PC 14:0_16:1

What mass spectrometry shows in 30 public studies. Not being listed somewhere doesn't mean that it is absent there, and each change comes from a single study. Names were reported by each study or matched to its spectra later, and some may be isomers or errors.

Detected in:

hippocampus (Mus musculus): 3 studies
A549 cells (Homo sapiens): 2 studies
MDA-MB-231 cells (Homo sapiens): 2 studies
PANC-1 cells (Homo sapiens): 2 studies
MIA PaCa-2 cells (Homo sapiens): 2 studies
Hep3B cells (Homo sapiens): 2 studies
ear skin (Mus musculus): 2 studies
basal ganglia (Mus musculus): 2 studies
cerebellum (Mus musculus): 2 studies
cerebral cortex (Mus musculus): 2 studies
hypothalamus (Mus musculus): 2 studies
medulla (Mus musculus): 2 studies
midbrain (Mus musculus): 2 studies
olfactory bulb (Mus musculus): 2 studies
pons (Mus musculus): 2 studies
thalamus (Mus musculus): 2 studies
1771 cells (Canis lupus familiaris): 1 study
Abram cells (Canis lupus familiaris): 1 study
Angus cells (Canis lupus familiaris): 1 study
Bliley cells (Canis lupus familiaris): 1 study
C2 cells (Canis lupus familiaris): 1 study
CML10C2 cells (Canis lupus familiaris): 1 study
CML6M cells (Canis lupus familiaris): 1 study
CMT12 cells (Canis lupus familiaris): 1 study
CMT27 cells (Canis lupus familiaris): 1 study
CTAC cells (Canis lupus familiaris): 1 study
Cindy-HSA cells (Canis lupus familiaris): 1 study
D17 cells (Canis lupus familiaris): 1 study
DH82 cells (Canis lupus familiaris): 1 study
Den-HSA cells (Canis lupus familiaris): 1 study
Gracie cells (Canis lupus familiaris): 1 study
HMPOS cells (Canis lupus familiaris): 1 study
Jones cells (Canis lupus familiaris): 1 study
Kinsey cells (Canis lupus familiaris): 1 study
Moresco cells (Canis lupus familiaris): 1 study
Nike cells (Canis lupus familiaris): 1 study
OS24 cells (Canis lupus familiaris): 1 study
OSA8 cells (Canis lupus familiaris): 1 study
PARKS cells (Canis lupus familiaris): 1 study
SB cells (Canis lupus familiaris): 1 study
STSA-1 cells (Canis lupus familiaris): 1 study
Tyler1 cells (Canis lupus familiaris): 1 study
Tyler2 cells (Canis lupus familiaris): 1 study
Yamane cells (Canis lupus familiaris): 1 study
HEK293 cells (Homo sapiens): 1 study
iPSC-derived cardiomyocytes (Homo sapiens): 1 study
dedifferentiated liposarcoma cells (Homo sapiens): 1 study
blood plasma (Homo sapiens): 1 study
A549 cells (Homo sapiens with Rickettsia parkeri): 1 study
HCT116 spheroids (Homo sapiens): 1 study
HT-29 spheroids (Homo sapiens): 1 study
U2OS cells (Homo sapiens): 1 study
MCF-7 cells (Homo sapiens): 1 study
T-47D cells (Homo sapiens): 1 study
C2C12 cells (Mus musculus): 1 study
brown adipose tissue (Mus musculus): 1 study
eye (Mus musculus): 1 study
skeletal muscle (Mus musculus): 1 study
bone marrow-derived macrophages (Mus musculus): 1 study
retina (Mus musculus): 1 study
embryonic fibroblasts (Mus musculus): 1 study
brain (Mus musculus): 1 study
isocortex (Mus musculus): 1 study
liver (Mus musculus): 1 study
KPC cells (Mus musculus): 1 study
CD8+ T cells (Mus musculus): 1 study
spleen (Myotis lucifugus): 1 study
spleen (Myotis lucifugus with Pseudogymnoascus destructans): 1 study
white adipose tissue (Myotis lucifugus): 1 study
optic tectum (Xenopus laevis): 1 study

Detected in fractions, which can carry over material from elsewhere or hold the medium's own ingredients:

frontal cortex, extracellular vesicles (Homo sapiens): 1 study
skeletal muscle, mitochondria (Mus musculus): 1 study

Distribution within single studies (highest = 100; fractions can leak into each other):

Mus musculus: olfactory bulb 100, pons 48, medulla 45, thalamus 40, down to hippocampus 30

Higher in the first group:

TLR2 ligand (48 h) vs untreated [bone marrow-derived macrophages from male C57BL/6J mice]: 4.2-fold (n=4)
TLR4 ligand (48 h) vs untreated [bone marrow-derived macrophages from male C57BL/6J mice]: 2-fold (n=4)
TLR7 ligand (48 h) vs untreated [bone marrow-derived macrophages from male C57BL/6J mice]: 7.7-fold (n=4)
TLR9 ligand (48 h) vs untreated [bone marrow-derived macrophages from male C57BL/6J mice]: 8.1-fold (n=4); this study has 4 more such comparisons
TLR2 ligand (24 h) vs untreated [bone marrow-derived macrophages differentiated in culture from C57BL/6J mice]: 1.7-fold (n=4)
TLR7 ligand (24 h) vs untreated [bone marrow-derived macrophages differentiated in culture from C57BL/6J mice]: 2-fold (n=4)
TLR9 ligand (24 h) vs untreated [bone marrow-derived macrophages differentiated in culture from C57BL/6J mice]: 1.8-fold (n=4)
TLR2 ligand (48 h) vs untreated [bone marrow-derived macrophages differentiated in culture from C57BL/6J mice]: 3.7-fold (n=4); this study has 3 more such comparisons
TLR2 ligand (48 h) vs untreated, wild type [bone marrow-derived macrophages from C57BL/6J mice]: 3.4-fold (n=4)
TLR4 ligand (48 h) vs untreated, wild type [bone marrow-derived macrophages from C57BL/6J mice]: 1.8-fold (n=4)
TLR2 ligand (48 h) vs untreated, TRIF knockout [bone marrow-derived macrophages from C57BL/6J mice]: 3.1-fold (n=4)
TLR3 ligand (48 h) vs untreated, TRIF knockout [bone marrow-derived macrophages from C57BL/6J mice]: 2.3-fold (n=4)
TLR4 ligand (48 h) vs untreated, TRIF knockout [bone marrow-derived macrophages from C57BL/6J mice]: 2.9-fold (n=3)
TLR2 ligand (48 h) vs untreated [bone marrow-derived macrophages from C57BL/6J mice]: 3.6-fold (n=4)
TLR4 ligand (48 h) vs untreated [bone marrow-derived macrophages from C57BL/6J mice]: 2.3-fold (n=4)
TLR7 ligand (48 h) vs untreated [bone marrow-derived macrophages from C57BL/6J mice]: 4.6-fold (n=4)
TLR9 ligand (48 h) vs untreated [bone marrow-derived macrophages from C57BL/6J mice]: 4.3-fold (n=4)
TLR4 ligand (48 h) vs untreated, in MyD88 knockout [bone marrow-derived macrophages from C57BL/6J mice]: 2-fold (n=4)
TLR4 ligand vs untreated [bone marrow-derived macrophages from C57BL/6J mice, wild-type]: 2.9-fold (n=4)
TLR4 ligand plus interferon-gamma vs untreated [bone marrow-derived macrophages from C57BL/6J mice, wild-type]: 1.7-fold (n=4)
interferon-gamma vs untreated, in IFNAR knockout cells [bone marrow-derived macrophages from C57BL/6J mice, IFNAR knockout]: 2.4-fold (n=4)
TLR4 ligand vs untreated, in IFNAR knockout cells [bone marrow-derived macrophages from C57BL/6J mice, IFNAR knockout]: 2.9-fold (n=4)
TLR4 ligand plus interferon-gamma vs untreated, in IFNAR knockout cells [bone marrow-derived macrophages from C57BL/6J mice, IFNAR knockout]: 1.8-fold (n=4)
cerulenin (IC50, 48 h) vs control [human HCT 116 colorectal cancer spheroids]: 1.7-fold (n=5)
Zeb1 stable knockdown vs shCtrl control [human MDA-MB-231 breast cancer cells]: 2.6-fold (n=9)
gemcitabine-resistant vs control [human Panc1 pancreatic ductal adenocarcinoma cells]: 2.4-fold (n=3)
Fads2 knockout vs wild type [skeletal muscle of 8-10 week old male C57BL/6J mice]: 1.5-fold (n=3)

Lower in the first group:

acetylated LDL preload vs untreated [bone marrow-derived macrophages from male C57BL/6J mice]: 1.7-fold (n=4)
G6pd knockout vs G6pd control [activated splenic naive CD8+ T cells from male C57BL/6J mice, cultured with anti-CD3, anti-CD28 and IL-2 for 24 h]: 38-fold (n=3)
oleic acid (24 h) vs basal medium, in wild-type PNPLA3 cells [human Hep3B cells expressing wild-type PNPLA3]: 1.8-fold (n=12)
oleic acid (24 h) vs basal medium, in PNPLA3(I148M) cells [human Hep3B cells expressing PNPLA3(I148M)]: 2.5-fold (n=12)
giredestrant (7 days) vs DMSO [human MCF-7 breast cancer cells]: 1.6-fold (n=4)
giredestrant plus palbociclib (7 days) vs DMSO [human MCF-7 breast cancer cells]: 1.7-fold (n=4)
gemcitabine-resistant vs control [human MiaPaCa2 pancreatic cancer cells]: 2-fold (n=3)

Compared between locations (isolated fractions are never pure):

olfactory bulb vs cerebral cortex [brain regions of 92-week-old wild-type C57BL/6N mice]: 2.4-fold higher (n=15)